Title: Gallus gallus MRPS34 (Uncharacterized protein)

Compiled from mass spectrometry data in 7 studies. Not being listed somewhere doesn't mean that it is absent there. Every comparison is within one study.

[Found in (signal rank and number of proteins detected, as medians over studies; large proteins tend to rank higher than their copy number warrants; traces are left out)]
* chondrogenic micromass culture: rank 1700 of 5900 (1 study)
* midbrain: rank 1900 of 5800 (1 study)
* brain: rank 2300 of 6300 (1 study)
* liver: rank 2200 of 5300 (1 study)
* DT40 cells: rank 2300 of 5100 (2 studies, 1900 to 2700)

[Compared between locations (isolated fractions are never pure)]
* Gallus gallus embryo cells | migrasomes (trypsin) vs cell body | 2x higher (n=2)